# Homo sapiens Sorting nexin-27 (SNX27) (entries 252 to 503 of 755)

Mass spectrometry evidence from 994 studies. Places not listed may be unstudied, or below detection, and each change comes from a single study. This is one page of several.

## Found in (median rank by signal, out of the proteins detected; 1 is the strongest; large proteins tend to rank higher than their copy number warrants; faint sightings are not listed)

premotor cortex [#1700 of 3700 (1 study)]
iPSC-derived cardiomyocyte differentiation culture [#1800 of 4400 (1 study)]
liver spheroids [#2200 of 5900 (1 study)]
A549 cells [#2300 of 6700 (22 studies, middle half 2000 to 2600)]
U-87 MG cells [#2400 of 7400 (3 studies, 1400 to 3100)]
patient-derived glioblastoma cells [#1800 of 4100 (1 study)]
neural stem cells [#2600 of 8400 (2 studies, 2400 to 2800)]
UM-UC-3 cells [#2000 of 5200 (1 study)]
KYSE-270 cells [#2600 of 8300 (1 study)]
NB4 cells [#2000 of 4900 (2 studies, 1500 to 2400)]
U937 cells [#2200 of 5800 (5 studies, 1000 to 3100)]
NCI-H23 cells [#2200 of 6100 (2 studies, 2100 to 2300)]
cartilage chondrocytes [#1600 of 3100 (1 study)]
memory T cells [#2100 of 5500 (1 study)]
SCaBER cells [#2100 of 5400 (1 study)]
melanoma [#2400 of 7300 (3 studies, 1700 to 2800)]
ovarian tumor [#2500 of 7300 (3 studies, 2300 to 2800)]
iPSC-derived neural cells [#2600 of 8300 (1 study)]
SK-N-SH cells (Homo sapiens with Severe acute respiratory syndrome coronavirus 2) [#2000 of 4600 (1 study)]
Jurkat cells [#2300 of 6300 (16 studies, middle half 1900 to 2600)]
HAP1 cells [#2400 of 7100 (10 studies, middle half 2100 to 2800)]
MRC-5 cells [#2200 of 5900 (1 study)]
iPSC-derived astrocytes [#2400 of 6900 (3 studies, 1800 to 3200)]
bone marrow mesenchymal stem cells [#2200 of 5500 (2 studies, 1800 to 2500)]
MIA PaCa-2 cells [#2300 of 6100 (8 studies, middle half 1800 to 2500)]
mature monocyte-derived dendritic cells (Homo sapiens with human herpesvirus 1) [#1800 of 3800 (1 study)]
Caco-2 cells (Homo sapiens with Severe acute respiratory syndrome coronavirus 2) [#2100 of 5100 (4 studies, 1500 to 3400)]
hTERT RPE-1 cells [#2600 of 7800 (2 studies, 2300 to 2800)]
lung microvascular endothelial cells [#2000 of 4600 (1 study)]
colon organoids [#2100 of 5400 (2 studies, 2000 to 2300)]
A549 cells (Homo sapiens with Severe acute respiratory syndrome coronavirus 2) [#2300 of 6000 (2 studies, 2000 to 2600)]
GSC456 glioblastoma stem cells [#2400 of 7000 (1 study)]
leukemic stem/progenitor cells [#2600 of 7800 (1 study)]
HEK293T cells (Homo sapiens with Severe acute respiratory syndrome coronavirus 2) [#2100 of 5200 (1 study)]
NCI-H1975 cells [#2200 of 5500 (2 studies, 1400 to 3000)]
neuroblastoma cells [#1800 of 3800 (1 study)]
CD8+ CAR-T cells [#2300 of 6400 (1 study)]
HK-2 cells (Homo sapiens with Severe acute respiratory syndrome coronavirus 2) [#1900 of 4300 (1 study)]
patient-derived tumoroids [#2400 of 6600 (1 study)]
peripheral blood leukemia cells [#2200 of 5600 (3 studies, 1700 to 2400)]
gingival fibroblasts (Homo sapiens with Human alphaherpesvirus 1) [#2100 of 5200 (1 study)]
mammary epithelial and breast cancer cell lines [#1900 of 4300 (1 study)]
peripheral blood AML blasts [#2200 of 5500 (1 study)]
AGS cells [#2100 of 5300 (3 studies, 1700 to 2500)]
diffuse intrinsic pontine glioma cells [#1700 of 3300 (1 study)]
lung [#2200 of 5300 (6 studies, 1700 to 2400)]
naive T cells [#2200 of 5400 (1 study)]
fibroblasts (Homo sapiens with Murine respirovirus) [#2500 of 7300 (1 study)]
OVCAR-3 cells [#2800 of 8700 (2 studies, 2700 to 2900)]
H1944 cells [#1500 of 2700 (1 study)]
Ishikawa cells [#2500 of 6800 (1 study)]
Hs 578T cells [#2200 of 5600 (2 studies, 1500 to 2900)]
Calu-3 cells (Homo sapiens with Severe acute respiratory syndrome coronavirus 2) [#2600 of 7400 (4 studies, 1800 to 3200)]
pericytes (Homo sapiens with Human immunodeficiency virus 1 with Severe acute respiratory syndrome coronavirus 2) [#2400 of 6500 (1 study)]
articular chondrocytes [#2500 of 7200 (1 study)]
B cells [#2100 of 4900 (2 studies, 900 to 3300)]
MCF7-TR cells [#1700 of 3100 (1 study)]
coronary artery smooth muscle cells [#1800 of 3700 (2 studies, 1400 to 2300)]
HEK293T cells [#2300 of 5600 (39 studies, middle half 1800 to 2600)]
pancreatic duct-like organoids [#2100 of 5000 (2 studies, 1400 to 2900)]
Huh1 cells [#2300 of 5900 (2 studies, 2000 to 2700)]
pelvis [#2200 of 5400 (1 study)]
THP-1 cells (Homo sapiens with Semliki Forest virus) [#2100 of 4900 (1 study)]
bone marrow plasma cells [#2300 of 5900 (1 study)]
HEL92.1.7 cells [#2300 of 5800 (1 study)]
gastric cancer cell lines [#2600 of 7500 (1 study)]
MRC-5 cells (Homo sapiens with Simian adenovirus Y25 with Severe acute respiratory syndrome coronavirus 2) [#2300 of 5900 (1 study)]
fibroblasts [#2500 of 6800 (5 studies, 2300 to 2600)]
aortic endothelial cells [#2800 of 8600 (1 study)]
cardiac fibroblasts [#1900 of 3900 (1 study)]
NALM-6 cells [#2800 of 8100 (1 study)]
SK-MEL-2 cells [#2500 of 6600 (1 study)]
pelvis bone marrow [#2300 of 5500 (1 study)]
pericytes (Homo sapiens with Severe acute respiratory syndrome coronavirus 2) [#2500 of 6500 (1 study)]
Caco-2 cells [#2100 of 4900 (4 studies, 1500 to 2700)]
HL-60 cells [#2300 of 5500 (4 studies, 2100 to 2800)]
exocrine pancreas parenchyma [#2400 of 5900 (1 study)]
gingival crevicular fluid (Homo sapiens with microbial community) [#1500 of 2500 (1 study)]
HPNE cells [#2200 of 4900 (1 study)]
liver endothelial cells [#2800 of 8400 (1 study)]
3D bone model [#1800 of 3300 (1 study)]
MDA-MB-468 cells [#2500 of 6700 (3 studies, 1700 to 2700)]
tumor pericytes [#2300 of 5600 (1 study)]
SW1990 cells [#2600 of 7000 (1 study)]
BT-20 cells [#2400 of 6000 (2 studies, 2300 to 2500)]
cancer-associated fibroblasts [#2500 of 6700 (2 studies, 2000 to 3000)]
proximal tubular epithelial cells [#2500 of 6400 (1 study)]
dental pulp stem cells [#2000 of 4400 (1 study)]
blood outgrowth endothelial cells [#2800 of 8300 (1 study)]
visceral adipose tissue [#1500 of 2400 (2 studies, 1500 to 1600)]
occipital cortex [#1900 of 3800 (1 study)]
brain endothelial cells [#2900 of 8500 (1 study)]
skull [#2000 of 4200 (2 studies, 1900 to 2200)]
cardiac endothelial cells [#2900 of 8400 (1 study)]
cardiac organoids [#2000 of 3900 (1 study)]
thoracic aorta [#2600 of 6800 (1 study)]
BT-474 cells [#2400 of 5800 (4 studies, 960 to 2700)]
HFE145 cells [#1500 of 2400 (1 study)]
cultured cancer cells [#2900 of 8300 (1 study)]
iPSC-derived neurons [#2600 of 6900 (5 studies, 1500 to 3000)]
iPSC-derived retinal pigment epithelium [#2700 of 7600 (1 study)]
AC16 cells (Homo sapiens with Severe acute respiratory syndrome coronavirus 2) [#2100 of 4400 (1 study)]
U251 cells [#2600 of 6600 (2 studies, 2400 to 2800)]
A549 cells (Homo sapiens with Simian adenovirus Y25 with Severe acute respiratory syndrome coronavirus 2) [#2500 of 6400 (1 study)]
parietal cortex [#1900 of 3700 (1 study)]
SET-2 cells [#2400 of 5900 (1 study)]
lung endothelial cells [#2900 of 8500 (1 study)]
iPSC-derived neuronal cells [#2800 of 7600 (1 study)]
OE19 cells [#1800 of 3200 (1 study)]
neural progenitor cells [#2700 of 7300 (3 studies, 1800 to 3400)]
MOLM-13 cells [#2200 of 4800 (4 studies, 930 to 2400)]
HepaRG cells [#1600 of 2400 (1 study)]
sensorimotor cortex [#1800 of 3200 (1 study)]
OCI-AML2 cells [#2300 of 5200 (2 studies, 2100 to 2500)]
Flp-In T-REx 293 cells [#2900 of 8300 (1 study)]
MEL202 R625G-DEG cells [#2800 of 7900 (1 study)]
JeKo-1 cells [#2400 of 5500 (1 study)]
Ramos cells [#2400 of 5500 (4 studies, 2000 to 2600)]
HUVEC [#2600 of 6500 (5 studies, 1900 to 3000)]
RERF-LC-KJ cells [#1800 of 3300 (1 study)]
exocrine pancreas [#2500 of 5800 (2 studies, 2300 to 2600)]
WPMY-1 cells [#1800 of 3100 (1 study)]
pancreatic cancer cells [#2600 of 6300 (3 studies, 2100 to 2700)]
KURAMOCHI cells [#2300 of 5100 (1 study)]
middle temporal gyrus [#1800 of 3200 (1 study)]
colon [#2200 of 4600 (4 studies, 1700 to 2700)]
iPSC-derived midbrain progenitor cells [#2600 of 6700 (1 study)]
mesangial cells [#2700 of 6800 (1 study)]
bone marrow stromal stem cells [#2000 of 3700 (1 study)]
SW480 cells [#2700 of 6900 (7 studies, 2000 to 3400)]
urothelial cells (Homo sapiens with BK polyomavirus) [#2800 of 7500 (1 study)]
frontal cortex [#2100 of 4100 (3 studies, 2000 to 2800)]
HCC1937 cells [#2100 of 4100 (1 study)]
cultured breast cell line [#2700 of 6900 (1 study)]
temporal artery [#2100 of 4200 (1 study)]
mesenchymal stem cells [#2700 of 6900 (2 studies, 2600 to 2900)]
Huh7 cells [#2800 of 7500 (8 studies, middle half 2300 to 3200)]
SU.86.86 cells [#2900 of 7900 (1 study)]
spleen [#1900 of 3200 (1 study)]
iPSC-derived cardiomyocytes [#2600 of 6400 (4 studies, 1800 to 3300)]
A-498 cells [#2400 of 5300 (2 studies, 2300 to 2500)]
dermal fibroblasts [#2500 of 5800 (6 studies, 1800 to 2700)]
A549 cells (Homo sapiens with Influenza B virus) [#2400 of 5300 (1 study)]
DLD-1 cells [#2700 of 6600 (5 studies, 2200 to 3300)]
organotypic epidermis [#2700 of 6700 (1 study)]
Huh7 cells (Homo sapiens with Severe acute respiratory syndrome coronavirus 2) [#2500 of 5900 (2 studies, 2200 to 2800)]
Ewing sarcoma xenograft tumors (Homo sapiens with Mus musculus) [#2500 of 5600 (1 study)]
bronchial epithelial cells [#2500 of 5500 (1 study)]
foreskin fibroblasts [#2800 of 7200 (1 study)]
high-grade glioma [#2000 of 3500 (2 studies, 1600 to 2300)]
kidney endothelial cells [#3100 of 8500 (1 study)]
HCT116 cells [#2600 of 6000 (23 studies, middle half 2100 to 3000)]
hepatic stellate cells [#2700 of 6400 (1 study)]
midbrain organoids [#2700 of 6300 (1 study)]
BT40 cells [#2300 of 4600 (1 study)]
mobilized peripheral blood CD34+ cells [#3100 of 8300 (1 study)]
ACHN cells [#2000 of 3400 (1 study)]
urothelial cells [#2900 of 7500 (1 study)]
A549 cells (Homo sapiens with Influenza A virus) [#2800 of 7100 (4 studies, 2200 to 3500)]
WaGa cells (Homo sapiens with Merkel cell polyomavirus) [#2200 of 4200 (1 study)]
pluripotent stem cell-derived neurons [#2100 of 4100 (1 study)]
colon submucosa/wall [#1800 of 3000 (1 study)]
iPS cells [#2200 of 4300 (3 studies, 2200 to 2300)]
melanoma tumor [#1800 of 2700 (1 study)]
H4 cells [#2400 of 5100 (1 study)]
RPTEC/TERT1 cells [#2100 of 4000 (1 study)]
T cells [#2300 of 4800 (4 studies, 1800 to 3000)]
colon mucosa [#2300 of 4600 (2 studies, 1900 to 2700)]
myotubes [#2000 of 3500 (2 studies, 1300 to 2700)]
Panc-1 cells [#2800 of 6600 (5 studies, 2400 to 3600)]
OMM2.5 cells [#2000 of 3400 (1 study)]
brown adipocytes [#1900 of 3100 (1 study)]
HMy2.C1R cells [#3000 of 7700 (1 study)]
RMG-1 cells [#1700 of 2500 (1 study)]
NCI-H2030 cells [#2600 of 5600 (2 studies, 2500 to 2600)]
RPE1 cells [#2400 of 5100 (2 studies, 2200 to 2700)]
QBI-293 cells [#2900 of 7000 (1 study)]
CD4+CCR6+ T cells [#2400 of 5000 (1 study)]
glioma stem cells [#3200 of 8500 (2 studies, 2200 to 4200)]
LUHMES cells [#2400 of 4700 (2 studies, 2200 to 2500)]
NCI-H838 cells [#1900 of 3100 (1 study)]
left ventricle [#2600 of 5600 (4 studies, 2400 to 3200)]
HFF-1 cells (Homo sapiens with Human betaherpesvirus 5) [#2400 of 5100 (1 study)]
KM12 cells [#2800 of 6700 (1 study)]
KM12SM cells [#2800 of 6700 (1 study)]
peripheral blood leukocytes [#2200 of 4100 (1 study)]
Hep3B2.1-7 cells [#2800 of 6600 (1 study)]
U2OS cells [#2800 of 6700 (12 studies, middle half 2500 to 3500)]
fibroblasts (Homo sapiens with Human betaherpesvirus 5) [#2900 of 6900 (1 study)]
meibomian gland carcinoma cells [#2100 of 3800 (1 study)]
Kasumi-1 cells [#2300 of 4500 (3 studies, 2200 to 2600)]
THP-1 macrophages (Homo sapiens with Vaccinia virus) [#2900 of 7200 (1 study)]
RS4;11 cells [#2600 of 5800 (1 study)]
SNU-387 cells [#2800 of 6300 (2 studies, 2700 to 2800)]
HT-1080 cells [#2500 of 5000 (5 studies, 2000 to 2700)]
PC-3 and PC-3M cells [#1800 of 2600 (1 study)]
N/TERT keratinocytes [#2400 of 4700 (1 study)]
MDA-MB-231 cells [#2600 of 5600 (25 studies, middle half 2000 to 2900)]
LNCaP cells [#2700 of 6000 (5 studies, 1800 to 3200)]
SW480 and SW620 cells [#2100 of 3700 (1 study)]
bronchial epithelial cells (Homo sapiens with Severe acute respiratory syndrome-related coronavirus) [#2600 of 5400 (1 study)]
limbal epithelial stem cells [#2200 of 4100 (1 study)]
BJ-5ta cells [#2800 of 6400 (1 study)]
A673 cells [#2700 of 5900 (2 studies, 2200 to 3200)]
KM12C cells [#2900 of 6800 (1 study)]
MDA-MB-231-LM2 cells [#2600 of 5600 (1 study)]
oral squamous cell carcinoma [#2400 of 4600 (1 study)]
colorectal tumor [#2800 of 6100 (3 studies, 2400 to 3900)]
tumor [#2800 of 6200 (1 study)]
epithelial cells [#1900 of 2900 (1 study)]
RKO cells [#3000 of 7300 (2 studies, 2900 to 3200)]
A549-ACE2 cells (Homo sapiens with Severe acute respiratory syndrome-related coronavirus) [#2700 of 5700 (1 study)]
GAMG cells [#3000 of 7000 (2 studies, 2300 to 3600)]
KG-1 cells [#2700 of 6000 (1 study)]
UT-7 cells [#2700 of 5900 (1 study)]
small airway [#1800 of 2600 (1 study)]
WM239A cells [#3000 of 7200 (1 study)]
SK-MEL-147 cells [#3200 of 8000 (1 study)]
synovial fibroblasts [#2800 of 6000 (1 study)]
HUVEC-CS cells [#2800 of 5900 (1 study)]
meninges [#2000 of 3100 (1 study)]
ME-1 cells [#2700 of 5800 (1 study)]
iris [#1900 of 2800 (1 study)]
thyroid gland [#2300 of 4100 (2 studies, 2200 to 2400)]
A549 cells (Homo sapiens with Human adenovirus C serotype 5) [#2700 of 5600 (1 study)]
HMEC-1 cells [#2100 of 3300 (1 study)]
IMR-32 cells [#2000 of 3200 (1 study)]
hepatic progenitor cells [#2100 of 3400 (1 study)]
KGN cells [#2400 of 4600 (2 studies, 2400 to 2500)]
LN-229 cells [#1900 of 2900 (1 study)]
frontal lobe [#2000 of 3000 (1 study)]
intestinal organoid monolayers (Homo sapiens with microbial community) [#2900 of 6300 (1 study)]
ChiPS4 cells [#2300 of 3900 (1 study)]
skin organoid epidermis [#3100 of 7100 (1 study)]
low-grade serous ovarian cancer cells [#2100 of 3400 (1 study)]
heart [#2400 of 4400 (1 study)]
occipital artery [#2400 of 4200 (1 study)]
EA.hy926 cells [#3300 of 7900 (2 studies, 2800 to 3700)]
H4 neuroglioma cells [#2200 of 3500 (1 study)]
umbilical vein endothelial cells [#2800 of 5900 (3 studies, 2500 to 3300)]
HFFF-TERT fibroblasts (Homo sapiens with Human betaherpesvirus 5) [#3300 of 7800 (1 study)]
SUM159PT cells [#2800 of 5600 (5 studies, 2500 to 3900)]
rectal cancer [#2300 of 4000 (1 study)]
SNU-423 cells [#3000 of 6600 (1 study)]
bone marrow mesenchymal stromal cells [#2600 of 4800 (2 studies, 2200 to 3000)]
paraganglioma [#2200 of 3500 (1 study)]
urinary bladder [#2500 of 4600 (1 study)]
colorectal adenoma [#2700 of 5200 (2 studies, 2200 to 3100)]
right atrium [#2700 of 5200 (2 studies, 2600 to 2800)]
MUTZ-3 cells [#2400 of 4200 (1 study)]
luminal progenitor cells [#2900 of 5800 (1 study)]
left atrium [#2700 of 5300 (1 study)]